## Homo sapiens MGAM (Maltase-glucoamylase)

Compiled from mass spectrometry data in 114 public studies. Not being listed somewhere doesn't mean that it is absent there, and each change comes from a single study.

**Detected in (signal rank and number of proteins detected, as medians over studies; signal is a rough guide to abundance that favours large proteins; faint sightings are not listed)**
* gut microbiome (microbial community with Homo sapiens) — rank 11 of 790 (1 study)
* stool microbiome (microbial community with Homo sapiens) — rank 26 of 720 (1 study)
* stool — rank 29 of 370 (1 study)
* kidney tubulointerstitium — rank 200 of 6800 (1 study)
* kidney tubules — rank 200 of 5000 (1 study)
* feces (microbial community with Homo sapiens) — rank 47 of 220 (4 studies, 8 to 550)
* ileum — rank 200 of 3500 (1 study)
* urine — rank 100 of 810 (14 studies, middle half 75 to 210)
* blood neutrophils — rank 220 of 3500 (10 studies, middle half 170 to 250)
* ileal surface epithelium — rank 140 of 1100 (1 study)
* neutrophils — rank 250 of 2900 (5 studies, 120 to 770)
* intestine — rank 270 of 2400 (2 studies, 220 to 320)
* sputum — rank 220 of 1600 (2 studies, 150 to 290)
* tubulointerstitium — rank 200 of 1300 (1 study)
* sperm — rank 440 of 5000 (5 studies, 260 to 2900)
* white blood cells — rank 290 of 2100 (2 studies, 220 to 360)
* semen — rank 170 of 720 (1 study)
* feces — rank 170 of 610 (1 study)
* kidney cortex — rank 500 of 4600 (2 studies, 130 to 860)
* kidney — rank 400 of 2900 (9 studies, middle half 360 to 520)
* leukocytes — rank 250 of 880 (1 study)
* jejunal mucosa — rank 700 of 6400 (1 study)
* terminal ileum — rank 340 of 1500 (1 study)
* jejunal enterocytes — rank 790 of 6200 (1 study)
* wound fluid — rank 350 of 750 (1 study)
* small intestine epithelium — rank 450 of 890 (1 study)
* low-density neutrophils — rank 960 of 3200 (1 study)
* gingival crevicular fluid — rank 510 of 880 (1 study)
* saliva — rank 470 of 770 (3 studies, 350 to 550)
* bronchoalveolar lavage fluid — rank 990 of 3300 (2 studies, 580 to 1400)
* surgical drain fluid — rank 720 of 1700 (1 study)
* gingival crevicular fluid (Homo sapiens with microbial community) — rank 940 of 2500 (1 study)
* kidney tubular epithelial cells — rank 1900 of 9200 (1 study)
* uterine fluid — rank 1000 of 2400 (1 study)
* NB4 cells — rank 1500 of 3800 (1 study)
* blood — rank 1600 of 3400 (1 study)
* pelvis — rank 2000 of 5400 (1 study)
* pelvis bone marrow — rank 2300 of 5500 (1 study)
* SK-MEL-28 cells — rank 3500 of 11000 (1 study)
* vertebra bone marrow — rank 2700 of 5400 (1 study)
* colon organoids — rank 3000 of 6800 (1 study)
* vertebra — rank 2900 of 5700 (1 study)
* skull bone marrow — rank 2700 of 4300 (1 study)
* occipital artery — rank 2700 of 4200 (1 study)
* skull — rank 3200 of 5100 (1 study)
* SKM-1 cells — rank 3600 of 6000 (1 study)
* lung — rank 4300 of 8800 (1 study)
* pleura — rank 3500 of 5500 (1 study)
* metastatic pancreatic ductal adenocarcinoma tumor — rank 4500 of 7000 (1 study)
* head and neck squamous cell carcinoma tumor — rank 5200 of 9200 (1 study)
* liver metastasis — rank 4500 of 7000 (1 study)
* A549 cells — rank 5200 of 8000 (2 studies, 5100 to 5200)
* HCT116 cells — rank 7000 of 11000 (1 study)
* Huh7 cells — rank 7300 of 11000 (1 study)

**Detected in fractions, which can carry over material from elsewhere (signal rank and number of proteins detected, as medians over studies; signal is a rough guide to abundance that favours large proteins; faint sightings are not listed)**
* wastewater, soluble fraction (Homo sapiens with Sus scrofa with Gallus gallus with Bos taurus with Rattus norvegicus with Mus musculus) — rank 8 of 620 (1 study)
* feces, insoluble pellet (microbial community with Homo sapiens) — rank 2 of 30 (1 study)
* amniotic fluid, extracellular vesicles — rank 190 of 4100 (2 studies, 15 to 360)
* urine, extracellular vesicles — rank 150 of 1500 (7 studies, 59 to 460)
* kidney tubulointerstitium, cellular fraction — rank 320 of 2000 (1 study)
* saliva, extracellular vesicles — rank 250 of 1100 (1 study)
* glomerulus, cellular fraction — rank 390 of 2300 (1 study)

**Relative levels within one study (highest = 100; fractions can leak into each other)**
* HCC70 cells 100, MCF7 cells 92, SK-BR-3 cells 85, HCC1954 cells 84, down to BT-549 cells 39
* Kupffer cells 100, hepatic stellate cells 1

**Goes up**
* albumin-depleted amniotic fluid from pregnant women | about 31-33 weeks vs about 20 weeks of gestation | 2.2× (n=7)
* albumin-depleted amniotic fluid from pregnant women | about 31-33 weeks vs about 26 weeks of gestation | 2× (n=7)
* extracellular vesicles isolated from human amniotic fluid | term vs second trimester gestation | 2.4× (n=6)
* large extracellular vesicles isolated from blood plasma of healthy adults | 7 days storage vs immediate processing, citrate tube | quantified only in Citrate 7 d (n=3)
* human jejunal enteroids derived from adult stem cells | basal-out suspension culture vs Matrigel culture, both in differentiation medium for 6 days | 6.5× (n=4)
* human jejunal enteroids derived from adult stem cells | apical-out suspension culture vs Matrigel culture, both in differentiation medium for 6 days | 32× (n=4)
* human UM-Chor1 chordoma cells expressing Cas9 | TBXT-inhibiting DARPin D4 vs control DARPin E3_5, both with non-targeting sgRNA | 1.9× (n=3)
* tissue-engineered human veins | reconditioning with whole blood vs decellularized | 1.6× (n=15)

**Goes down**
* human A549 lung epithelial cells carrying an ISG15-promoter Renilla reporter (AIR cells) | IFN-beta deltaS13 10x vs mock | 2.6× (n=3)
* ileal biopsies from patients with Crohn's disease | ulcer edge vs paired non-involved tissue | 2× (n=8)
* adjacent non-tumour kidney tissue from patients with chromophobe renal cell carcinoma | chromophobe renal cell carcinoma tumour vs adjacent healthy kidney tissue | quantified only in healthy kidney (n=10)
* sputum of adults and adolescents | primary ciliary dyskinesia vs cystic fibrosis before therapy | 3.2× (n=29)
* sputum of people with cystic fibrosis | ELX/TEZ/IVA treatment vs baseline before treatment | 1.7× (n=23)
* urine of adult people | CKD stage 5 vs healthy controls | 15× (n=6)
* urine of adult people | CKD stage 5 vs CKD stage 1 | 11× (n=9)

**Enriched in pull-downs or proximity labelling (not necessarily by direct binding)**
* streptavidin pull-downs of BioID fusions from human NCI-H660 cells | FOXA2-BioID vs GFP-BioID | quantified only in FOXA2 bait (n=3)

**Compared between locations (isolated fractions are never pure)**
* Homo sapiens A549 cells | late vs early endosomes, infected without amphotericin B | 4× higher (n=3)
* Homo sapiens | low-density vs normal-density neutrophils, both from G-CSF-treated donors | 5.8× lower (n=6)
* Homo sapiens | low-density vs normal-density neutrophils, both after surgery | 3.4× lower (n=4)
* Homo sapiens | skull vs pelvis | 1.5× lower (n=15)